**Proteins recovered from archaeological human brain cortex after urea lysis and filter-aided clean-up**

Brains occasionally survive burial for centuries as shrunken but recognisable soft tissue. Here a biopsy from the frontal cortex of one excavated human brain was lysed in urea and cleaned up by filter-aided sample preparation (FASP) before LC-MS/MS with ion mobility. The search database held only proteins known to be expressed in human brain, so proteins from other sources could not be identified.

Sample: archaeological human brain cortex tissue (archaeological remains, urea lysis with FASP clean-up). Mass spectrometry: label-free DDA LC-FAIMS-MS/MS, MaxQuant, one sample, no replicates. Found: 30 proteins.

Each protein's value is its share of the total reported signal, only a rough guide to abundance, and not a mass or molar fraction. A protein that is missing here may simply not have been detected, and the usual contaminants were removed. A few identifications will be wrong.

1. ATP5MC1/ATP5MC2/ATP5MC3 – ATP synthase F(0) complex subunit C1, mitochondrial  20%
2. MOG – Myelin-oligodendrocyte glycoprotein  20%
3. PLP1 – Myelin proteolipid protein  18%
4. MBP – Myelin basic protein  9.6%
5. SLC1A2 – Excitatory amino acid transporter 2  7.1%
6. SIRT2 – NAD-dependent protein deacetylase sirtuin-2  6.1%
7. GNAO1 – Guanine nucleotide-binding protein G(o) subunit alpha  5.2%
8. MYADM – Myeloid-associated differentiation marker  4.4%
9. CNP – 2',3'-cyclic-nucleotide 3'-phosphodiesterase  2%
10. INA – Alpha-internexin  1.5%
11. GNB4/GNB2/GNB1/… – Guanine nucleotide-binding protein subunit beta-4  1.2%
12. NEFL – Neurofilament light polypeptide  0.87%
13. VAMP2/VAMP3 – Vesicle-associated membrane protein 2  0.51%
14. ATP1A1 – Sodium/potassium-transporting ATPase subunit alpha-1  0.48%
15. GLIPR2 – Golgi-associated plant pathogenesis-related protein 1  0.48%
16. UBA52/RPS27A/UBB/… – Ubiquitin-ribosomal protein eL40 fusion protein  0.4%
17. PRNP – Major prion protein  0.37%
18. TUBB/TUBB2B/TUBB2A/… – Tubulin beta chain  0.34%
19. PPT1 – Palmitoyl-protein thioesterase 1  0.27%
20. SNAP25 – Synaptosomal-associated protein 25  0.24%
21. ANXA5 – Annexin A5  0.18%
22. SLC44A1 – Choline transporter-like protein 1  0.15%
23. SYT7 – Synaptotagmin-7  0.13%
24. CLDN11 – Claudin-11  0.13%
25. IQSEC2/IQSEC1 – IQ motif and SEC7 domain-containing protein 2  0.13%
26. TMEM106B – Transmembrane protein 106B  0.088%
27. PSAP – Prosaposin  0.083%
28. STXBP1 – Syntaxin-binding protein 1  0.081%
29. STX1A/STX1B – Syntaxin-1A  0.023%
30. SYNGR3 – Synaptogyrin-3  0.00068%

Myelin proteins sit near the top (MOG, PLP1, MBP, and further down CNP and claudin-11), together with the mitochondrial ATP synthase subunit c, a very hydrophobic membrane protein. This pattern likely reflects which lipid-embedded, aggregation-prone proteins survive decay rather than their amounts in living brain. TMEM106B, which forms fibrils in aged human brain, is also detected.